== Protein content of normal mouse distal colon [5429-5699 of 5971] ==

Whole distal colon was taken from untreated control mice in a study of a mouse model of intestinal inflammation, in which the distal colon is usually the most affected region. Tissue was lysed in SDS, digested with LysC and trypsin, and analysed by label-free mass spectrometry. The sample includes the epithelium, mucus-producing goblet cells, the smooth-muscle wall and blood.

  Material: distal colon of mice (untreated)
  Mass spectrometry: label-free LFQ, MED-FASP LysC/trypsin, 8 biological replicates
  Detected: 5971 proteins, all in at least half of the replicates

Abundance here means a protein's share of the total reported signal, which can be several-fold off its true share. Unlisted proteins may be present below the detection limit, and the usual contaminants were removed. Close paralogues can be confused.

gene,protein_name,share (ppm),detected_in
Ppm1f,Protein phosphatase 1F,3.5,8/8
Mtmr2,"Phosphatidylinositol-3,5-bisphosphate 3-phosphatase MTMR2",3.5,5/8
Plcb4,Phosphoinositide phospholipase C,3.4,7/8
Kctd5,BTB/POZ domain-containing protein KCTD5,3.4,6/8
Cln3,Battenin,3.4,8/8
Fnbp4,Formin-binding protein 4,3.4,7/8
Ocrl,Inositol polyphosphate 5-phosphatase OCRL,3.4,7/8
Grn,Progranulin,3.4,8/8
Rab11fip5,Rab11 family-interacting protein 5,3.4,7/8
Rreb1,Ras-responsive element-binding protein 1,3.4,8/8
Eogt,EGF domain-specific O-linked N-acetylglucosamine transferase,3.4,5/8
Smim20,Small integral membrane protein 20,3.4,6/8
Ckmt2,"Creatine kinase S-type, mitochondrial",3.4,6/8
Bin2,Bridging integrator 2,3.4,6/8
Was,Actin nucleation-promoting factor WAS,3.4,7/8
Slfn5,Schlafen family member 5,3.4,8/8
Cpn2,Carboxypeptidase N subunit 2,3.4,8/8
Tnfaip2,Tumor necrosis factor alpha-induced protein 2,3.4,6/8
Naa40,N-alpha-acetyltransferase 40,3.4,8/8
Rgs3,Regulator of G-protein signaling 3,3.4,7/8
Nfya,Nuclear transcription factor Y subunit alpha,3.4,8/8
Ipo13,Importin-13,3.4,8/8
Marf1,Meiosis regulator and mRNA stability factor 1,3.4,7/8
Cftr,Cystic fibrosis transmembrane conductance regulator,3.4,7/8
Msto1,Protein misato homolog 1,3.4,8/8
Chd1l,Chromodomain-helicase-DNA-binding protein 1-like,3.3,5/8
Pias1,E3 SUMO-protein ligase PIAS1,3.3,8/8
Ero1b,ERO1-like protein beta,3.3,8/8
Smpdl3b,Acid sphingomyelinase-like phosphodiesterase 3b,3.3,7/8
Hspb7,Heat shock protein beta-7,3.3,8/8
Lcn2,Neutrophil gelatinase-associated lipocalin,3.3,7/8
Abcd4,Lysosomal cobalamin transporter ABCD4,3.3,8/8
Foxp1,Forkhead box protein P1,3.3,7/8
Tnrc6b,Trinucleotide repeat-containing gene 6B protein,3.3,7/8
Abhd13,Protein ABHD13,3.3,8/8
Usp40,Ubiquitin carboxyl-terminal hydrolase 40,3.3,6/8
Eva1b,Protein eva-1 homolog B,3.3,5/8
Mief1,Mitochondrial dynamics protein MID51,3.3,5/8
Dipk2a,Divergent protein kinase domain 2A,3.3,5/8
A0A1Y7VIT3,,3.3,7/8
Vps37a,Vacuolar protein sorting-associated protein 37A,3.3,8/8
Zfp36l2,mRNA decay activator protein ZFP36L2,3.3,7/8
Alox5,Polyunsaturated fatty acid 5-lipoxygenase,3.3,8/8
Brd9,Bromodomain-containing protein 9,3.3,8/8
Sirt1,NAD-dependent protein deacetylase sirtuin-1,3.3,8/8
Tgtp2/Tgtp1,T-cell-specific guanine nucleotide triphosphate-binding protein 2,3.3,8/8
Tdrd3,Tudor domain-containing protein 3,3.3,7/8
Pole3,DNA polymerase epsilon subunit 3,3.3,6/8
Tbce,Tubulin-specific chaperone E,3.3,8/8
Abhd10,"Palmitoyl-protein thioesterase ABHD10, mitochondrial",3.3,6/8
Sdhaf1,"Succinate dehydrogenase assembly factor 1, mitochondrial",3.2,4/8
Arsb,Arylsulfatase B,3.2,8/8
Tia1,Cytotoxic granule associated RNA binding protein TIA1,3.2,7/8
Procr,Endothelial protein C receptor,3.2,6/8
Acyp2,Acylphosphatase-2,3.2,7/8
Snx14,Sorting nexin-14,3.2,7/8
Aim2,Interferon-inducible protein AIM2,3.2,7/8
Wdr41,WD repeat-containing protein 41,3.2,8/8
Fry,Protein furry homolog,3.2,8/8
Reps1,RalBP1-associated Eps domain-containing protein 1,3.2,7/8
Gas1,Growth arrest-specific protein 1,3.2,7/8
Pgm2l1,"Glucose 1,6-bisphosphate synthase",3.2,4/8
Cdan1,Codanin-1,3.2,8/8
Txnl4a,Thioredoxin-like protein 4A,3.2,6/8
Nfix,Nuclear factor 1 X-type,3.2,6/8
Tma16,Translation machinery-associated protein 16,3.2,7/8
Creg1,Protein CREG1,3.2,7/8
C5ar1,C5a anaphylatoxin chemotactic receptor 1,3.2,6/8
Rnf113a2,Ring finger protein 113A2,3.2,8/8
Fto,Alpha-ketoglutarate-dependent dioxygenase FTO,3.2,7/8
Dnttip1,Deoxynucleotidyltransferase terminal-interacting protein 1,3.2,6/8
Arhgap21,Rho GTPase-activating protein 21,3.2,4/8
Sntb1,Beta-1-syntrophin,3.2,7/8
Hyal2,Hyaluronidase-2,3.2,5/8
Slc30a1,Proton-coupled zinc antiporter SLC30A1,3.2,8/8
Golm2,Protein GOLM2,3.2,8/8
Rbm28,RNA-binding protein 28,3.2,6/8
Serpina3m,Serine protease inhibitor A3M,3.1,5/8
Bet1,BET1 homolog,3.1,7/8
Med4,Mediator of RNA polymerase II transcription subunit 4,3.1,8/8
Mindy2,Ubiquitin carboxyl-terminal hydrolase MINDY-2,3.1,8/8
Pik3ca,"Phosphatidylinositol 4,5-bisphosphate 3-kinase catalytic subunit alpha isoform",3.1,8/8
Rpusd4,"Pseudouridylate synthase RPUSD4, mitochondrial",3.1,7/8
Mob3b,MOB kinase activator 3B,3.1,7/8
Arfrp1,ADP-ribosylation factor-related protein 1,3.1,8/8
Myo10,Unconventional myosin-X,3.1,8/8
Mlxipl,Carbohydrate-responsive element-binding protein,3.1,8/8
Znf622,Cytoplasmic 60S subunit biogenesis factor ZNF622,3.1,8/8
Pou2f1,"POU domain, class 2, transcription factor 1",3.1,8/8
Rif1,Telomere-associated protein RIF1,3.1,7/8
Gpkow,G-patch domain and KOW motifs-containing protein,3.1,4/8
Arb2a,Cotranscriptional regulator ARB2A,3.1,8/8
Helb,DNA helicase B,3.1,7/8
Pxk,PX domain-containing protein kinase-like protein,3.1,4/8
Q3TQI7,Splicing factor C9orf78 homolog,3.1,7/8
Chtf18,Chromosome transmission fidelity protein 18 homolog,3.1,8/8
P10404,MLV-related proviral Env polyprotein,3.1,8/8
Mlx,Max-like protein X,3.1,8/8
Rtn2,Reticulon-2,3,5/8
Tmem176b,Transmembrane protein 176B,3,6/8
Entpd4,Ectonucleoside triphosphate diphosphohydrolase 4,3,6/8
Med30,Mediator of RNA polymerase II transcription subunit 30,3,6/8
Polr1b,DNA-directed RNA polymerase I subunit RPA2,3,5/8
Nras,GTPase NRas,3,7/8
Ccdc71l,Coiled-coil domain containing 71 like,3,7/8
Plcg1,"1-phosphatidylinositol 4,5-bisphosphate phosphodiesterase gamma-1",3,5/8
Mphosph10,U3 small nucleolar ribonucleoprotein protein MPP10,3,8/8
Ppp1r9a,"Protein phosphatase 1, regulatory subunit 9A",3,8/8
Smg6,Telomerase-binding protein EST1A,3,6/8
Rrm2,Ribonucleoside-diphosphate reductase subunit M2,3,8/8
Hmgcr,3-hydroxy-3-methylglutaryl-coenzyme A reductase,3,6/8
Fhl3,Four and a half LIM domains protein 3,2.9,8/8
Mtmr14,"Phosphatidylinositol-3,5-bisphosphate 3-phosphatase MTMR14",2.9,8/8
Slc25a16,Solute carrier family 25 member 16,2.9,5/8
Cdadc1,Cytidine and dCMP deaminase domain-containing protein 1,2.9,5/8
Rpp38,Ribonuclease P protein subunit p38,2.9,7/8
Sik3,Serine/threonine-protein kinase SIK3,2.9,4/8
Myo19,Unconventional myosin-XIX,2.9,8/8
Dennd1a,DENN domain-containing protein 1A,2.9,6/8
Nmnat1,Nicotinamide/nicotinic acid mononucleotide adenylyltransferase 1,2.9,6/8
Svs2,,2.9,4/8
Rtkn,Rhotekin,2.9,8/8
Cnep1r1,Nuclear envelope phosphatase-regulatory subunit 1,2.9,8/8
Sp110,Sp110 nuclear body protein,2.9,8/8
Adat3,Probable inactive tRNA-specific adenosine deaminase-like protein 3,2.9,6/8
Lyz2,Lysozyme C-2,2.9,5/8
Rrn3,RNA polymerase I-specific transcription initiation factor RRN3,2.9,7/8
Acacb,Acetyl-CoA carboxylase 2,2.9,6/8
Pkd2,Polycystin-2,2.9,8/8
Panx1,Pannexin-1,2.9,8/8
Trappc6a,Trafficking protein particle complex subunit 6A,2.9,8/8
Usp32,Ubiquitin carboxyl-terminal hydrolase 32,2.8,7/8
Ints12,Integrator complex subunit 12,2.8,8/8
P18528,Ig heavy chain V region 6.96,2.8,4/8
Ak4,"Adenylate kinase 4, mitochondrial",2.8,8/8
Slc9a6,Sodium/hydrogen exchanger 6,2.8,6/8
Ercc3,General transcription and DNA repair factor IIH helicase/translocase subunit XPB,2.8,8/8
Edc3,Enhancer of mRNA-decapping protein 3,2.8,7/8
Smap2,Stromal membrane-associated protein 2,2.8,5/8
Maip1,"m-AAA protease-interacting protein 1, mitochondrial",2.8,5/8
Dgkq,Diacylglycerol kinase theta,2.8,8/8
Slc17a9,Voltage-gated purine nucleotide uniporter SLC17A9,2.8,8/8
Elmo2,Engulfment and cell motility protein 2,2.8,8/8
Mul1,Mitochondrial ubiquitin ligase activator of NFKB 1,2.8,8/8
Ptprh,Receptor-type tyrosine-protein phosphatase H,2.8,8/8
Skap2,Src kinase-associated phosphoprotein 2,2.8,8/8
Cars2,"Probable cysteine--tRNA ligase, mitochondrial",2.8,8/8
Nop14,Nucleolar protein 14,2.8,6/8
Tpbg,Trophoblast glycoprotein,2.8,8/8
Tmem38b,Trimeric intracellular cation channel type B,2.8,8/8
Pxylp1,2-phosphoxylose phosphatase 1,2.8,7/8
Gba2,Non-lysosomal glucosylceramidase,2.8,6/8
Plekhg6,Pleckstrin homology domain-containing family G member 6,2.8,8/8
Cox17,Cytochrome c oxidase copper chaperone,2.7,5/8
Rbm19,Probable RNA-binding protein 19,2.7,7/8
Mmrn2,Multimerin-2,2.7,8/8
Lrrc14,Leucine-rich repeat-containing protein 14,2.7,7/8
Med27,Mediator of RNA polymerase II transcription subunit 27,2.7,8/8
Bcl7c,B-cell CLL/lymphoma 7 protein family member C,2.7,5/8
Cracr2b,EF-hand calcium-binding domain-containing protein 4A,2.7,5/8
Ighg3,Ig gamma-3 chain C region,2.7,5/8
Wdfy3,WD repeat and FYVE domain-containing protein 3,2.7,5/8
Stx3,Syntaxin-3,2.7,6/8
Cript,Cysteine-rich PDZ-binding protein,2.7,4/8
Dmac2l,"ATP synthase subunit s, mitochondrial",2.7,6/8
Agtrap,Type-1 angiotensin II receptor-associated protein,2.7,4/8
Mapt,Microtubule-associated protein tau,2.7,5/8
Ppp4r3b,Serine/threonine-protein phosphatase 4 regulatory subunit 3B,2.7,8/8
Ctif,CBP80/20-dependent translation initiation factor,2.7,8/8
Tssc4,U5 small nuclear ribonucleoprotein TSSC4,2.7,4/8
Lmtk2,Serine/threonine-protein kinase LMTK2,2.7,4/8
Dram2,DNA damage-regulated autophagy modulator protein 2,2.7,6/8
Ubxn8,UBX domain-containing protein 8,2.7,7/8
Msh3,DNA mismatch repair protein Msh3,2.7,7/8
Wdr20,WD repeat-containing protein 20,2.7,4/8
Aatf,Protein AATF,2.7,6/8
Rps6kb1,Ribosomal protein S6 kinase beta-1,2.7,6/8
Rcsd1,CapZ-interacting protein,2.7,7/8
Arhgap30,Rho GTPase-activating protein 30,2.7,7/8
Osbpl6,Oxysterol-binding protein-related protein 6,2.7,5/8
Tmem208,Transmembrane protein 208,2.7,5/8
Igkv5-43,Immunoglobulin kappa chain variable 5-43,2.6,6/8
Ttc19,"Tetratricopeptide repeat protein 19, mitochondrial",2.6,6/8
Smg5,Nonsense-mediated mRNA decay factor SMG5,2.6,8/8
Rdh10,Retinol dehydrogenase 10,2.6,5/8
Ear6,Ear6 protein,2.6,5/8
Pttg1ip,Pituitary tumor-transforming gene 1 protein-interacting protein,2.6,5/8
Nt5c1a,Cytosolic 5'-nucleotidase 1A,2.6,8/8
Aspg,60 kDa lysophospholipase,2.6,8/8
Ces1e,Carboxylesterase 1E,2.6,8/8
Pip4k2b,Phosphatidylinositol 5-phosphate 4-kinase type-2 beta,2.6,6/8
Vps37b,Vacuolar protein sorting-associated protein 37B,2.6,7/8
Osbpl8,Oxysterol-binding protein-related protein 8,2.6,7/8
Mfsd9,Major facilitator superfamily domain-containing protein 9,2.6,4/8
Nfatc2ip,NFATC2-interacting protein,2.6,8/8
Eif1a,Eukaryotic translation initiation factor 1A,2.6,5/8
Gbp1,Guanylate-binding protein 1,2.6,6/8
Emp2,Epithelial membrane protein 2,2.6,5/8
Gtf2e2,General transcription factor IIE subunit 2,2.6,5/8
Fam83f,Protein FAM83F,2.5,5/8
Nbr1,Next to BRCA1 gene 1 protein,2.5,8/8
Alpl,"Alkaline phosphatase, tissue-nonspecific isozyme",2.5,5/8
Rgn,Regucalcin,2.5,4/8
Ehmt1,Histone-lysine N-methyltransferase EHMT1,2.5,6/8
Gskip,GSK3B-interacting protein,2.5,7/8
Rmnd5a,E3 ubiquitin-protein ligase RMND5A,2.5,8/8
Ccndbp1,Cyclin-D1-binding protein 1,2.5,6/8
Clec2h,C-type lectin domain family 2 member H,2.5,8/8
Rasa3,Ras GTPase-activating protein 3,2.5,8/8
Rpusd3,Mitochondrial mRNA pseudouridine synthase Rpusd3,2.5,8/8
Eif4e3,Eukaryotic translation initiation factor 4E type 3,2.5,7/8
Tmem119,Transmembrane protein 119,2.5,7/8
Ccnt1,Cyclin-T1,2.5,8/8
Trex1,Three-prime repair exonuclease 1,2.5,5/8
Cpsf4,Cleavage and polyadenylation specificity factor subunit 4,2.5,6/8
Stau1,Double-stranded RNA-binding protein Staufen homolog 1,2.5,8/8
Cideb,Lipid transferase CIDEB,2.5,7/8
Cubn,Cubilin,2.5,7/8
Tbc1d2b,TBC1 domain family member 2B,2.5,6/8
Reg3b,Regenerating islet-derived protein 3-beta,2.5,4/8
Abhd2,Monoacylglycerol lipase ABHD2,2.5,8/8
Ptprj,Receptor-type tyrosine-protein phosphatase eta,2.5,5/8
Nipa1,Magnesium transporter NIPA1,2.5,5/8
Rbms1/Rbms3,"RNA-binding motif, single-stranded-interacting protein 1",2.5,7/8
Ifit1bl2,Interferon induced protein with tetratricopeptide repeats 1B like 2,2.5,8/8
Ttc33,Tetratricopeptide repeat protein 33,2.5,8/8
Dhx35,Probable ATP-dependent RNA helicase DHX35,2.5,4/8
Ces2b,Carboxylic ester hydrolase,2.4,5/8
Rftn1,Raftlin,2.4,8/8
Arhgap4,Rho GTPase activating protein 4,2.4,8/8
Alg10b,"Dol-P-Glc:Glc(2)Man(9)GlcNAc(2)-PP-Dol alpha-1,2-glucosyltransferase",2.4,8/8
Ap4b1,AP-4 complex subunit beta-1,2.4,7/8
Igsf9,Protein turtle homolog A,2.4,6/8
Slc31a1,High affinity copper uptake protein 1,2.4,5/8
Rgl2,Ral guanine nucleotide dissociation stimulator-like 2,2.4,4/8
Fer,Tyrosine-protein kinase Fer,2.4,5/8
Arhgap32,Rho GTPase-activating protein 32,2.4,4/8
Gcsh,"Glycine cleavage system H protein, mitochondrial",2.4,4/8
Pyhin1/Ifi214,Pyrin and HIN domain-containing protein 1,2.4,6/8
Camk1,Calcium/calmodulin-dependent protein kinase type 1,2.4,5/8
Ttpal,Alpha-tocopherol transfer protein-like,2.4,7/8
Fam110c,Protein FAM110C,2.4,5/8
Ifit1,Antiviral innate immune response effector IFIT1,2.4,5/8
Fdx1,"Adrenodoxin, mitochondrial",2.4,4/8
Mctp2,Multiple C2 and transmembrane domain-containing protein 2,2.4,6/8
Ap3s2,AP-3 complex subunit sigma-2,2.4,6/8
Pxmp4,Peroxisomal membrane protein 4,2.3,7/8
Gpr180,Integral membrane protein GPR180,2.3,5/8
Thoc3,THO complex subunit 3,2.3,4/8
Smarcad1,SWI/SNF-related matrix-associated actin-dependent regulator of chromatin subfamily A containing DEAD/H box 1,2.3,6/8
Lpxn,Leupaxin,2.3,8/8
Ccny,Cyclin-Y,2.3,5/8
Ubac1,Ubiquitin-associated domain-containing protein 1,2.3,7/8
Hdac4,Histone deacetylase 4,2.3,5/8
Arg2,"Arginase-2, mitochondrial",2.3,6/8
Rrp1b,Ribosomal RNA processing protein 1 homolog B,2.3,5/8
Pbld1,Phenazine biosynthesis-like domain-containing protein 1,2.3,5/8
Orai1,Calcium release-activated calcium channel protein 1,2.3,6/8
Cdc40,Pre-mRNA-processing factor 17,2.3,6/8
Apobr,Apolipoprotein B receptor,2.3,5/8
Gramd4,GRAM domain-containing protein 4,2.3,7/8
Pdcd2,Programmed cell death protein 2,2.3,6/8
Phc3,Polyhomeotic-like protein 3,2.3,7/8
Tns4,Tensin-4,2.2,5/8
Vip,VIP peptides,2.2,7/8
Usp34,Ubiquitin carboxyl-terminal hydrolase 34,2.2,5/8
Nop16,Nucleolar protein 16,2.2,6/8
Atg2b,Autophagy-related protein 2 homolog B,2.2,7/8
Cep43,Centrosomal protein 43,2.2,4/8
B3galt4,"Beta-1,3-galactosyltransferase 4",2.2,8/8
Best2,Bestrophin-2,2.2,7/8